**Latent-transforming growth factor beta-binding protein 1 (Ltbp1), Mus musculus**

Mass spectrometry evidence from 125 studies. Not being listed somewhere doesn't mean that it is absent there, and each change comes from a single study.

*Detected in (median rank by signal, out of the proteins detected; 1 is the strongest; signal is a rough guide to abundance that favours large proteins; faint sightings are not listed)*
thoracic aorta; #320 of 7900 (1 study)
amniotic fluid; #160 of 530 (1 study)
TtT/GF cells; #330 of 2000 (1 study)
lung fibroblasts; #650 of 7100 (1 study)
skin fibroblasts; #820 of 5400 (1 study)
aortic root; #590 of 2400 (1 study)
KP-1 cells; #720 of 3600 (1 study)
peritoneal exudate cells; #970 of 4700 (1 study)
aorta; #910 of 3600 (5 studies, 600 to 1500)
aortic arch; #690 of 1900 (2 studies, 210 to 1200)
cornea (Mus musculus with Homo sapiens); #470 of 830 (1 study)
tenocytes; #1400 of 6200 (1 study)
cornea; #600 of 1000 (2 studies, 430 to 780)
KPK cells; #1200 of 3700 (1 study)
embryonic fibroblasts; #1600 of 6400 (17 studies, middle half 1300 to 2000)
peritoneal mast cells; #1500 of 4700 (1 study)
superior mesenteric artery; #1100 of 2400 (1 study)
cardiac outflow tract; #1800 of 6200 (1 study)
small mesenteric artery; #750 of 1100 (1 study)
tendon; #1300 of 3000 (2 studies, 1100 to 1500)
urine; #1100 of 2000 (1 study)
peritoneal macrophages; #2100 of 6800 (1 study)
cerebrospinal fluid; #1200 of 2000 (2 studies, 1100 to 1300)
spleen; #2200 of 7100 (6 studies, 1400 to 4100)
ear dermis; #1200 of 2000 (1 study)
CLU177 cells; #1800 of 4100 (1 study)
MPC3 cells; #1400 of 2500 (1 study)
lung; #2100 of 5700 (11 studies, middle half 2000 to 2900)
podocytes; #2500 of 7400 (1 study)
muscle-tendon junction; #1800 of 3400 (1 study)
ML-1 cells; #2700 of 7000 (1 study)
right atrium; #2500 of 5500 (2 studies, 1600 to 3300)
pancreatic cancer cells; #2800 of 7100 (1 study)
heart; #2300 of 4300 (8 studies, middle half 2200 to 3200)
anterior presomitic mesoderm; #3200 of 7800 (1 study)
ovary; #3100 of 6900 (2 studies, 1300 to 4800)
kidney glomerulus; #3600 of 8800 (1 study)
lineage-negative bone marrow cells; #2500 of 4000 (1 study)
sciatic nerve; #3300 of 6700 (2 studies, 3100 to 3500)
embryo head; #3500 of 7400 (1 study)
right ventricle; #3000 of 4900 (1 study)
skeletal muscle; #2600 of 3800 (1 study)
left atrium; #3100 of 5300 (2 studies, 2600 to 3700)
brown adipose tissue; #3100 of 4700 (1 study)
left ventricle; #3200 of 4800 (1 study)
somites; #4000 of 7500 (1 study)
late 2-cell embryo; #3400 of 5200 (2 studies, 3300 to 3500)
MII oocytes; #3400 of 5200 (2 studies, 3300 to 3500)
NIH-3T3 cells; #3600 of 5700 (1 study)
LLC cells; #3600 of 5500 (1 study)
muscle stem cells; #4100 of 6900 (1 study)
late 1-cell embryo; #3600 of 5200 (2 studies)
lung tumor; #3800 of 5500 (1 study)
posterior presomitic mesoderm; #4400 of 7400 (1 study)
primary myoblasts; #4000 of 6000 (1 study)
gonadal adipose tissue; #4300 of 6400 (1 study)
bone marrow inflammatory monocytes; #4400 of 6700 (1 study)
dorsal root ganglion; #5100 of 8800 (2 studies, 4500 to 5700)
stomach; #4800 of 7700 (2 studies, 4200 to 5300)
glomeruli; #5400 of 9700 (1 study)
fibroblasts; #5200 of 7900 (1 study)
colon epithelial cells; #5400 of 7700 (1 study)

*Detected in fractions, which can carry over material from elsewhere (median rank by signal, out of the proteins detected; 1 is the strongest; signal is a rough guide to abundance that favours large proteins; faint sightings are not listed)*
9091 pancreatic cancer cells, culture medium; #27 of 2700 (1 study)
8661 pancreatic cancer cells, culture medium; #41 of 2600 (1 study)
pancreatic ductal adenocarcinoma cells, integrin adhesion complexes; #17 of 420 (1 study)
SCLC cells, extracellular vesicles; #58 of 2300 (1 study)
pancreatic cancer cells, culture medium; #82 of 2800 (1 study)
prostate organoids, culture medium; #42 of 310 (1 study)
brain endothelial cells, culture medium; #190 of 2000 (1 study)
pancreas, extracellular matrix-enriched fraction; #170 of 1200 (1 study)
embryonic fibroblasts, culture medium; #280 of 2300 (2 studies, 190 to 370)
MC3T3-E1 osteoblasts, extracellular vesicles; #160 of 650 (1 study)
blood serum, glycoprotein enrichment; #170 of 600 (1 study)
C2C12 myotubes, culture medium; #250 of 1200 (1 study)
dermal fibroblasts, culture medium; #260 of 1100 (2 studies, 71 to 450)
lung, extracellular vesicles; #470 of 3600 (1 study)
fibroblasts, culture medium; #400 of 1900 (2 studies, 240 to 560)
MC3T3-E1 cells, matrix vesicles; #390 of 1600 (1 study)
blood plasma, extracellular vesicles; #430 of 1500 (1 study)
astrocytes, culture medium; #880 of 3400 (1 study)
lung, nuclear extract; #1700 of 7400 (1 study)

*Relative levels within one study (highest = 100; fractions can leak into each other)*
lung 100, heart 39, stomach 38, spleen 30, down to subcutaneous white adipose tissue 18
sciatic nerve 100, dorsal root ganglion 67, paw skin 21
fractions of 4T1 cells: small extracellular vesicles 100, 2800 g pellet 82, motile vesicles 82, large extracellular vesicles 27, down to blebbisomes 26

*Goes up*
low-quality vs standard-quality feeder layer, medium at 6 h [conditioned medium of lethally irradiated mouse 3T3-J2 fibroblast feeder cells]: 5.6-fold (n=3)
low-quality vs standard-quality feeder layer, medium at 16 h [conditioned medium of lethally irradiated mouse 3T3-J2 fibroblast feeder cells]: 4.1-fold (n=3)
high-fat diet vs normal chow diet [interscapular brown adipose tissue of mice]: 1.8-fold (n=4)
T-cadherin siRNA vs control siRNA [C2C12 mouse myotubes]: 1.6-fold (n=4)
Acly shRNA knockdown vs control [mouse C3H10T1/2 cells]: 1.8-fold (n=3)
CYLD-deficient vs wild-type, day 3 of reprogramming [mouse embryonic fibroblasts and early iPSC colonies during reprogramming with Yamanaka factors]: 6.8-fold (n=3)
CYLD-deficient vs wild-type, day 4 of reprogramming [mouse embryonic fibroblasts and early iPSC colonies during reprogramming with Yamanaka factors]: 3.3-fold (n=3)
Slc33a1 knockout with empty vector vs Slc33a1 cDNA add-back [Slc33a1 knockout KPK mouse lung cancer cells]: 1.9-fold (n=3)
osmotic stress (sucrose 450 mosm/L, 24 h) vs control medium, both Bpgm knockdown [mouse embryonic fibroblast (MEF) cells]: 1.8-fold (n=5)
valinomycin with oleic acid vs valinomycin alone [mouse NIH-3T3 fibroblasts]: quantified only in Valinomycin + oleic acid (n=3)
postnatal day 15 vs day 10 [oocytes isolated from mouse ovaries]: 18-fold (n=6)
4 weeks vs 1 week of age [spleen of C57BL/6J mice]: 1.7-fold (n=10)
Col1a2 null (tm1b) vs wild type, C57BL/6N background [tail tendon of 18-week-old female C57BL/6N mice, high-salt and SDS extract fraction]: quantified only in Col1a2 null (n=3)

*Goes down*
trametinib plus nintedanib (3 days) vs untreated [secreted proteins in concentrated culture supernatant of mouse 9091 pancreatic cancer cells]: 9.5-fold (n=3)
trametinib plus nintedanib (7 days) vs untreated [secreted proteins in concentrated culture supernatant of mouse 9091 pancreatic cancer cells]: 7.9-fold (n=3)
obese vs lean mice, SEC-isolated AdEVs [adipocyte-derived extracellular vesicles from epididymal white adipose tissue of male C57BL/6J mice, isolated by size-exclusion chromatography]: 2.3-fold (n=4)
high-fat diet vs regular chow diet, 6 months [aorta of Ldlr-deficient mice]: 1.9-fold (n=4)
day 3 vs day 0 of reprogramming, wild-type [mouse embryonic fibroblasts and early iPSC colonies during reprogramming with Yamanaka factors]: 2.7-fold (n=3)
200 nM halofuginone (5 h) vs untreated, in eIF2α S/S cells [mouse embryonic fibroblasts with wild-type eIF2α (S/S)]: 1.4-fold (n=2)
200 nM halofuginone (5 h) vs untreated, in eIF2α A/A cells [mouse embryonic fibroblasts with non-phosphorylatable eIF2α (S51A, A/A)]: 1.7-fold (n=2)
Lonp1 siRNA knockdown vs non-targeting siRNA, both in Clpp knockout cells [immortalized mouse embryonic fibroblasts]: 1.5-fold (n=3)
4 weeks vs 1 week of age [kidney of C57BL/6J mice]: 3.9-fold (n=10)
450 mOsm/l medium vs 350 mOsm/l control, both at 37 °C [quiescent primary lung fibroblasts from mice, grown to confluence in culture]: 1.4-fold (n=2)
BB94 vs DMSO [conditioned medium of cultured pancreatic cancer cells derived from KPCP mouse tumors]: 1.8-fold (n=3)
anti-IL-17RA antibody vs vehicle gel, both with imiquimod [back skin of adult mice]: 2.1-fold (n=6)

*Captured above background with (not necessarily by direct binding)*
BMAL1 pull-down vs control IgG [anti-BMAL1, anti-CLOCK and control IgG chromatin pull-downs from crosslinked nuclear extracts of lung of adult C57BL/6N mice]: 2.2-fold (n=4)

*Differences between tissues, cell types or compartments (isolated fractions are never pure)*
MoVes vs large EVs [extracellular vesicles from mouse 4T1 breast cancer cells]: 2.6-fold higher (n=3)
lung vs liver, ZT10 [Mus musculus nuclear extract]: quantified only in Lung ZT10 (n=3)
sorted mast cells vs total peritoneal exudate cells [Mus musculus]: 1.7-fold lower (n=6)
right atrium vs right ventricle [heart tissue of mice]: 2.4-fold higher (n=3)
tendon vs central muscle [soleus muscle of mice, dissected into parts]: 5.7-fold higher (n=4)

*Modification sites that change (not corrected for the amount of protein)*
S1607 phosphorylation (Q8CG19): HBSS starvation (1 h) vs fed DMEM, in ULK1-re-expressing cells [ULK1/ULK2 double knockout mouse embryonic fibroblasts]: 2.3-fold higher (n=5)
T861 O-GalNAc glycosylation (Q8CG19): Galnt3 knockout vs wild type [submandibular gland of six-month-old female mice]: 1.3-fold higher (n=2)